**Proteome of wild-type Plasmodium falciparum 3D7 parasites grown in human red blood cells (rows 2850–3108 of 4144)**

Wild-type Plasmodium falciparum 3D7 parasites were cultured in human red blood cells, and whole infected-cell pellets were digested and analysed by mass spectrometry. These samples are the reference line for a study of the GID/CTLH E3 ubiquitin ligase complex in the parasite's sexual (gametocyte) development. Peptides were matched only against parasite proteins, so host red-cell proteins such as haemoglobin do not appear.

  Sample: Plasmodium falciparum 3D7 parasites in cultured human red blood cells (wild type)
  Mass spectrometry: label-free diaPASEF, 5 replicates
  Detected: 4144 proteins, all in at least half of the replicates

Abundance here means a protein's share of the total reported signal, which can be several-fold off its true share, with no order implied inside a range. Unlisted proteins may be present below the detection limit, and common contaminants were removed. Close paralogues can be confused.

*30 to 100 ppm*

| gene name | accession | protein name |
| --- | --- | --- |
| ATG11 | Q8I659 | Putative autophagy-related protein 11 |
| Clp | Q25823 | Clp (C?) protein |
| COQ4 | Q8IIP1 | Ubiquinone biosynthesis protein COQ4 homolog, mitochondrial |
| eIK1 | Q8IL26 | Eukaryotic translation initiation factor 2-alpha kinase 1 |
| FD | Q8IED5 | Ferredoxin, apicoplast |
| GPI8 | Q8II76 | GPI-anchor transamidase |
| LSM5 | Q8IL38 | U6 snRNA-associated Sm-like protein LSm5 |
| MAL13P1.147 | Q8IE51 | Uncharacterized protein MAL13P1.147 |
| NifU | Q8I2T9 | NifU-like scaffold protein |
| ORC1 | Q8I615 | Origin recognition complex subunit 1 |
| PF07_0086 | Q8IBP1 | Uncharacterized membrane protein |
| PF11_0213 | Q8IIG1 | Uncharacterized protein PF3D7_1120600 |
| PF3D7_0100400 | Q9NFB3 | Rifin |
| PF3D7_0103700 | Q8I2A3 | L-seryl-tRNA(Sec) kinase, putative |
| PF3D7_0106000 | B9ZSI3 | BRCT domain-containing protein |
| PF3D7_0106500 | Q8I277 | Uncharacterized protein |
| PF3D7_0110000 | Q8I244 | Uncharacterized protein |
| PF3D7_0111900 | Q8I227 | Mitochondrial distribution and morphology protein 35 |
| PF3D7_0112900 | Q9U0N2 | Uncharacterized protein |
| PF3D7_0115600 | Q8I2C5 | Rifin |
| PF3D7_0202100 | O96125 | Liver stage associated protein 2 |
| PF3D7_0210300 | O96186 | Monocarboxylate transporter, putative |
| PF3D7_0212000 | O96200 | GDP-fructose:GMP antiporter, putative |
| PF3D7_0213000 | O96211 | Uncharacterized protein |
| PF3D7_0213200 | O96213 | Transmembrane protein |
| PF3D7_0215300 | O96232 | Acyl-CoA synthetase |
| PF3D7_0221700 | A0A143ZYC7 | Uncharacterized protein |
| PF3D7_0300100 | O97324 | Erythrocyte membrane protein 1, PfEMP1 |
| PF3D7_0304100 | O97229 | Inner membrane complex protein 1e, putative |
| PF3D7_0306700 | Q9NLB0 | ER membrane protein complex subunit 5, putative |
| PF3D7_0307400 | O97252 | ATP-dependent Clp protease proteolytic subunit |
| PF3D7_0308100 | O77322 | Zinc finger protein, putative |
| PF3D7_0308300 | O77324 | Uncharacterized protein |
| PF3D7_0312100 | O77347 | E3 ubiquitin-protein ligase |
| PF3D7_0312200 | O77346 | Tetratricopeptide repeat protein, putative |
| PF3D7_0312500 | O77343 | Major facilitator superfamily-related transporter, putative |
| PF3D7_0313400 | O77339 | ATPase AAA-type core domain-containing protein |
| PF3D7_0313800 | C0H472 | Uncharacterized protein |
| PF3D7_0314300 | O97275 | Derlin |
| PF3D7_0319000 | O77368 | P-type phospholipid transporter |
| PF3D7_0320400 | O97283 | Oocyst capsule protein Cap380 |
| PF3D7_0321700 | O97291 | Uncharacterized protein |
| PF3D7_0321900 | C0H483 | Cyclic amine resistance locus protein |
| PF3D7_0322300 | O97295 | O-acyltransferase |
| PF3D7_0401900 | Q8I0V8 | Acyl-CoA synthetase |
| PF3D7_0403400 | C0H487 | C2H2-type domain-containing protein |
| PF3D7_0403500 | Q8I1Z5 | Ubiquitin specific protease, putative |
| PF3D7_0404600 | Q8I1Y3 | Uncharacterized protein |
| PF3D7_0405800 | Q8I1X0 | Uncharacterized protein |
| PF3D7_0406000 | Q8I1W8 | Uncharacterized protein |
| PF3D7_0408900.1 | Q9U0J7 | N6-L-threonylcarbamoyladenine synthase |
| PF3D7_0409000 | Q9U0J6 | Uncharacterized protein |
| PF3D7_0417400 | C0H4B0 | Uncharacterized protein |
| PF3D7_0418600 | Q8I1Q1 | Regulator of chromosome condensation, putative |
| PF3D7_0420000 | Q8I1N9 | Zinc finger protein, putative |
| PF3D7_0502500 | Q8I475 | Uncharacterized protein |
| PF3D7_0503900 | Q8I462 | Phytanoyl-CoA dioxygenase |
| PF3D7_0504800 | C0H4C4 | Uncharacterized protein |
| PF3D7_0505600 | Q8I446 | BCNT-C domain-containing protein |
| PF3D7_0508100 | Q8I422 | SET domain protein, putative |
| PF3D7_0511200 | Q8I0W9 | Stearoyl-CoA desaturase |
| PF3D7_0511700 | Q8I3Y9 | EKC/KEOPS complex subunit CGI121 |
| PF3D7_0515100 | Q8I3V7 | Rhomboid protease ROM9 |
| PF3D7_0516000 | Q8I3U8 | RAP protein, putative |
| PF3D7_0516600 | Q8I3U2 | Sporozoite surface antigen MB2 |
| PF3D7_0521400 | Q8I3P8 | SUN domain-containing protein |
| PF3D7_0522200 | Q8I3P1 | Transcription initiation factor TFIID subunit 10, putative |
| PF3D7_0528800 | Q8I3H9 | Nucleolar preribosomal GTPase, putative |
| PF3D7_0530900 | Q8I3F9 | Formin 1 |
| PF3D7_0531200 | Q8I3F6 | Ribosomal protein S16, mitochondrial, putative |
| PF3D7_0602400 | C6KSM4 | Elongation factor G |
| PF3D7_0605500 | C6KSQ3 | Cyclin dependent kinase binding protein, putative |
| PF3D7_0610100 | C6KSU8 | Pre-mRNA-splicing factor SLU7 |
| PF3D7_0613800 | C6KSY0 | AP2 domain transcription factor, putative |
| PF3D7_0614900 | C6KSZ0 | Uncharacterized protein |
| PF3D7_0620400 | C6KT44 | Merozoite surface protein 10 |
| PF3D7_0621500 | C6KT53 | Ribonuclease P/MRP protein subunit RPP1, putative |
| PF3D7_0625200 | C6KT88 | Uncharacterized protein |
| PF3D7_0627900 | C6KTB5 | Ribonuclease P protein subunit p29, putative |
| PF3D7_0719100 | Q8IBR0 | ATP synthase F0 subunit a-like protein, putative |
| PF3D7_0719500 | A0A143ZVJ8 | LEM3/CDC50 family protein, putative |
| PF3D7_0724000 | C0H4P1 | Rab GTPase activator and protein kinase, putative |
| PF3D7_0724300 | Q8IBK9 | Ubiquinone biosynthesis O-methyltransferase, putative |
| PF3D7_0725100 | Q8IBK0 | Uncharacterized protein |
| PF3D7_0727100 | C0H4P6 | Uncharacterized protein |
| PF3D7_0730300 | Q8IBF6 | AP2 domain transcription factor AP2-L, putative |
| PF3D7_0802700 | Q8IAM7 | Uncharacterized protein |
| PF3D7_0804000 | Q8IAN8 | Cactin homolog, putative |
| PF3D7_0808100 | C0H4T0 | AP-3 complex subunit delta, putative |
| PF3D7_0809900 | Q8IAT4 | JmjC domain-containing protein, putative |
| PF3D7_0811100 | Q8IAU6 | Mitochondrial carrier protein, putative |
| PF3D7_0812200 | A0A143ZXD4 | Trypsin-like serine protease, putative |
| PF3D7_0817300 | Q8IB09 | Asparagine-rich antigen |
| PF3D7_0817600 | Q8IB11 | Uncharacterized protein |
| PF3D7_0819100 | Q8IB26 | BRIX domain, putative |
| PF3D7_0820900 | Q8IB43 | Uncharacterized protein |
| PF3D7_0826200 | Q8IB95 | Alpha/beta hydrolase, putative |
| PF3D7_0827000 | Q8IBA2 | ATP-dependent RNA helicase DBP10, putative |
| PF3D7_0830700 | Q8IBD3 | Exported protein (Hyp9) |
| PF3D7_0831200 | C0H4Z5 | DnaJ protein, putative |
| PF3D7_0832200.1 | A0A143ZWT9 | PRESAN domain-containing protein |
| PF3D7_0902800 | Q8I3C0 | Serine repeat antigen 9 |
| PF3D7_0904200 | Q8I3A7 | PH domain-containing protein, putative |
| PF3D7_0905300 | Q8I396 | Dynein heavy chain, putative |
| PF3D7_0907900 | Q8I372 | Peptide deformylase |
| PF3D7_0908300.1 | A0A143ZZP8 | DUF1084 domain-containing protein |
| PF3D7_0908600 | Q8I365 | Putative tRNA (cytidine(32)/guanosine(34)-2'-O)-methyltransferase |
| PF3D7_0910700 | Q8I345 | Actin-like protein, putative |
| PF3D7_0914500 | Q8I307 | Uncharacterized protein |
| PF3D7_0918400 | C0H544 | EGF-like domain-containing protein |
| PF3D7_0926900 | Q8I2P0 | Replication termination factor, putative |
| PF3D7_0928300 | C0H569 | Uncharacterized protein |
| PF3D7_0932000 | C0H583 | Uncharacterized protein |
| PF3D7_0933900 | Q8I2H9 | Fip1 domain-containing protein |
| PF3D7_0935400 | Q8I2G6 | Gametocyte development protein 1 |
| PF3D7_1002200 | Q8IK14 | Tryptophan-rich antigen 3 |
| PF3D7_1003400 | Q8IK03 | Uncharacterized protein |
| PF3D7_1005300 | Q8IJY6 | Uncharacterized protein |
| PF3D7_1005900 | Q8IJY1 | UOS2 protein |
| PF3D7_1013500 | Q8IJR0 | Phosphoinositide phospholipase C |
| PF3D7_1013700 | Q8IJQ8 | Thioredoxin domain-containing protein |
| PF3D7_1014000 | A0A143ZXB3 | GDP-L-fucose synthase |
| PF3D7_1014400 | Q8IJQ1 | MO15-related protein kinase |
| PF3D7_1015100 | Q8IJP4 | CWC16 domain-containing protein, putative |
| PF3D7_1015700.1 | C6S3C6 | Tubulin-folding cofactor C |
| PF3D7_1016500 | Q8IJN2 | PRESAN domain-containing protein |
| PF3D7_1018800 | Q8IJL4 | DUF155 domain-containing protein |
| PF3D7_1020300 | Q8IJJ9 | Cytoplasmic dynein intermediate chain, putative |
| PF3D7_1023000 | Q8IJH5 | Uncharacterized protein |
| PF3D7_1028000 | Q8IJC4 | Methyltransferase, putative |
| PF3D7_1028500 | Q8IJB9 | Partial CSTF domain-containing protein, putative |
| PF3D7_1030800 | Q8IJ97 | Calmodulin, putative |
| PF3D7_1031300 | Q8IJ92 | SAE2 domain-containing protein |
| PF3D7_1031500 | Q8IJ90 | DEAD/DEAH box helicase, putative |
| PF3D7_1034500 | Q8IJ65 | Uncharacterized protein |
| PF3D7_1035400 | Q8IJ55 | Merozoite surface protein 3 |
| PF3D7_1100800 | Q8IIY8 | Pfmc-2TM Maurer's cleft two transmembrane protein |
| PF3D7_1106300 | A0A143ZZN7 | Exonuclease, putative |
| PF3D7_1111800 | Q8IIP5 | Peptidyl-prolyl cis-trans isomerase, putative |
| PF3D7_1112100 | Q8IIP2 | Protein kinase domain-containing protein |
| PF3D7_1114100.1 | Q8IIM2 | RHOMBOID-like protein |
| PF3D7_1117500 | Q8IIJ2 | Tyrosine--tRNA ligase |
| PF3D7_1117800 | Q8IIJ0 | DNA mismatch repair protein MLH |
| PF3D7_1119400 | Q8IIH3 | HECT-type E3 ubiquitin transferase |
| PF3D7_1122700 | Q8IID6 | Uncharacterized protein |
| PF3D7_1123000 | Q8IID3 | SANT domain-containing protein |
| PF3D7_1129300 | Q8II70 | Uncharacterized protein |
| PF3D7_1134300 | Q8II21 | Uncharacterized protein |
| PF3D7_1134700 | Q8II17 | DNA-directed RNA polymerase subunit beta |
| PF3D7_1139700 | Q8IHW9 | NADPH:adrenodoxin oxidoreductase, mitochondrial |
| PF3D7_1140400 | Q8IHW1 | Uncharacterized protein |
| PF3D7_1144400 | Q8IHS3 | Uncharacterized protein |
| PF3D7_1146500 | Q8IHQ3 | Leucine-rich repeat protein |
| PF3D7_1206400 | Q8I5Y1 | Rhodanese like protein, putative |
| PF3D7_1207600 | Q8I0X4 | tRNA delta(2)-isopentenylpyrophosphate transferase, putative |
| PF3D7_1209300 | Q7KQK4 | Telomere repeat-binding zinc finger protein |
| PF3D7_1210400 | Q8I5U5 | General transcription factor 3C polypeptide 5, putative |
| PF3D7_1211000 | Q8I5U0 | Kinesin-7, putative |
| PF3D7_1214000 | Q8I5R5 | Uncharacterized protein |
| PF3D7_1216100 | Q8I5P6 | Uncharacterized protein |
| PF3D7_1216400 | Q8I5P3 | Uncharacterized protein |
| PF3D7_1217200 | A0A144A1F1 | Multiple RNA-binding domain-containing protein 1, putative |
| PF3D7_1218700 | Q8I5M1 | Uncharacterized protein |
| PF3D7_1221200 | Q8I5K1 | Uncharacterized protein |
| PF3D7_1223200 | Q8I5I4 | Nucleus export protein BRR6, putative |
| PF3D7_1224600 | Q8I5H1 | Holocytochrome c-type synthase |
| PF3D7_1227500 | Q8I5E3 | Protein SOC2, putative |
| PF3D7_1228700 | Q8I5D1 | Uncharacterized protein |
| PF3D7_1229100 | Q8I5C7 | Multidrug resistance-associated protein 2 |
| PF3D7_1233100 | Q8I591 | Protein FAM32A |
| PF3D7_1236400 | Q8I559 | Uncharacterized protein |
| PF3D7_1236600 | Q8I557 | p25-alpha family protein, putative |
| PF3D7_1236800 | Q8I555 | Protein-S-isoprenylcysteine O-methyltransferase |
| PF3D7_1237100 | Q8I552 | Uncharacterized protein |
| PF3D7_1239300 | Q8I530 | Uncharacterized protein |
| PF3D7_1242600 | Q8I503 | Protein farnesyltransferase subunit alpha |
| PF3D7_1243100 | Q8I4Z8 | Zinc finger protein, putative |
| PF3D7_1243800 | Q8I4Z2 | WD repeat-containing protein 82, putative |
| PF3D7_1246600 | Q8I4W6 | Pre-mRNA-splicing factor CWC26, putative |
| PF3D7_1255200 | Q8I4N5 | Erythrocyte membrane protein 1, PfEMP1 |
| PF3D7_1303100 | Q8IET4 | Methyltransferase, putative |
| PF3D7_1303400 | Q8IET1 | LisH domain-containing protein, putative |
| PF3D7_1304000 | C0H598 | Condensin complex subunit 2 |
| PF3D7_1307300 | Q8IEP2 | ATP-dependent RNA helicase DBP6, putative |
| PF3D7_1308700 | Q8IEM7 | Uncharacterized protein |
| PF3D7_1312000 | Q8I6Z9 | Malonyl CoA-acyl carrier protein transacylase |
| PF3D7_1316100 | Q8IEF3 | Kinase |
| PF3D7_1317600 | C0H5C1 | Uncharacterized protein |
| PF3D7_1317900 | Q8IED7 | Nucleolar complex protein 4, putative |
| PF3D7_1320700 | Q8IEA7 | Uncharacterized protein |
| PF3D7_1322500 | Q8IE90 | Palmitoyltransferase |
| PF3D7_1324100 | Q8IE76 | Uncharacterized protein |
| PF3D7_1326200 | Q8IE58 | Uncharacterized protein |
| PF3D7_1328200 | A0A5K1K982 | Uncharacterized protein |
| PF3D7_1332700 | Q8IE01 | ATP-dependent RNA helicase DBP8, putative |
| PF3D7_1334000 | Q8IDY8 | RING zinc finger protein, putative |
| PF3D7_1336000 | Q8IDX1 | Uncharacterized protein |
| PF3D7_1338700 | A0A5K1K8M0 | Uncharacterized protein |
| PF3D7_1339600 | A0A5K1K8W6 | Uncharacterized protein |
| PF3D7_1339700 | A0A5K1K969 | Uncharacterized protein |
| PF3D7_1339800 | Q8IDT7 | Mitotic-spindle organizing protein 1, putative |
| PF3D7_1341600 | Q8IDS3 | Mannosyltransferase |
| PF3D7_1342300 | A0A5K1K972 | Tetratricopeptide repeat protein, putative |
| PF3D7_1343200 | Q8IDQ7 | tRNA guanosine-2'-O-methyltransferase, putative |
| PF3D7_1348800 | A0A5K1K8L6 | E1-E2 ATPase, putative |
| PF3D7_1350900 | A0A5K1K8Z4 | AP2 domain transcription factor AP2-O4, putative |
| PF3D7_1351700 | A0A5K1K988 | Inner membrane complex protein 1f, putative |
| PF3D7_1351800.2 | A0A143ZXH0 | Glutaredoxin domain-containing protein |
| PF3D7_1356600 | Q8IDD6 | Regulator of chromosome condensation, putative |
| PF3D7_1358400 | A0A5K1K9A9 | Uncharacterized protein |
| PF3D7_1359500 | C0H5J1 | Uncharacterized protein |
| PF3D7_1359900 | A0A5K1K916 | Uncharacterized protein |
| PF3D7_1360700 | A0A5K1K9G1 | E3 SUMO-protein ligase PIAS, putative |
| PF3D7_1363500 | A0A5K1K929 | CCR4 domain-containing protein 2, putative |
| PF3D7_1367200 | C0H5L0 | CLAMP domain-containing protein, putative |
| PF3D7_1372300 | A0A143ZZR8 | PRESAN domain-containing protein |
| PF3D7_1373400 | C0H5N9 | Rifin |
| PF3D7_1401200 | Q8IM76 | Lipoprotein |
| PF3D7_1403600 | Q8IM58 | Selenoprotein |
| PF3D7_1404500 | Q8IM49 | rRNA biogenesis protein RRP5, putative |
| PF3D7_1406500 | Q8IM29 | WD repeat-containing protein 65, putative |
| PF3D7_1410100 | Q8ILZ4 | Alpha/beta hydrolase, putative |
| PF3D7_1414100 | Q8ILV4 | Zinc finger protein, putative |
| PF3D7_1415700 | Q8ILT9 | Serine palmitoyltransferase, putative |
| PF3D7_1419000 | Q8ILR0 | FHA domain-containing protein |
| PF3D7_1420300 | Q8ILP7 | DNL-type zinc finger protein |
| PF3D7_1422600 | Q8ILM7 | Uncharacterized protein |
| PF3D7_1425300 | A0A144A3H3 | Uncharacterized protein |
| PF3D7_1425600 | Q8ILK7 | Zinc finger protein, putative |
| PF3D7_1426300 | C6S3I1 | Dynein intermediate chain, putative |
| PF3D7_1428000 | Q8ILI5 | Uncharacterized protein |
| PF3D7_1428900 | Q8ILH5 | Uncharacterized protein |
| PF3D7_1430700 | Q8ILF7 | Glutamate dehydrogenase |
| PF3D7_1432800 | Q8ILD4 | HP12 protein homolog, putative |
| PF3D7_1433000 | C6S3I4 | Nucleolar protein 10 |
| PF3D7_1436800 | Q8IL98 | ATP-dependent Clp protease proteolytic subunit |
| PF3D7_1437600 | Q8IL90 | Uncharacterized protein |
| PF3D7_1440400 | Q8IL66 | Zinc finger protein, putative |
| PF3D7_1441000 | Q8IL60 | Cytoplasmic tRNA 2-thiolation protein 2, putative |
| PF3D7_1444000 | Q8IL31 | Uncharacterized protein |
| PF3D7_1444100 | Q8IL30 | MSP domain-containing protein |
| PF3D7_1447400 | C6S3I8 | Uncharacterized protein |
| PF3D7_1448700 | Q8IKY6 | HSP20-like chaperone, putative |
| PF3D7_1449800 | Q8IKX7 | Uncharacterized protein |
| PF3D7_1452400 | Q8IKV2 | Homeobox-containing protein |
| PF3D7_1453400 | Q8IKU4 | Gamma-tubulin complex component, putative |
| PF3D7_1454100 | Q8I718 | tRNA-intron lyase |
| PF3D7_1456100 | Q8IKR8 | Glycine hydroxymethyltransferase |
| PF3D7_1462600 | Q8IKK8 | Uncharacterized protein |
| PF3D7_1465800 | Q8IKH9 | Dynein beta chain, putative |
| PF3D7_1469800 | Q8IKD9 | Uncharacterized protein |
| PF3D7_1470200 | Q8IKD6 | Uncharacterized protein |
| PF3D7_1472800 | Q8IKB0 | HSP20-like chaperone, putative |
| PF3D7_1476700 | Q8IK69 | Lysophospholipase, putative |
| PF3D7_1478100 | Q8IK54 | Uncharacterized protein |
| PFF0285c | C6KSQ6 | Probable DNA repair protein RAD50 |
| PMRT1 | Q8II12 | Plasma membrane resident transporter 1 |
| RH2b | C0H5F4 | Reticulocyte-binding protein homolog 2b |
| RH5 | Q8IFM5 | Reticulocyte-binding protein homolog 5 |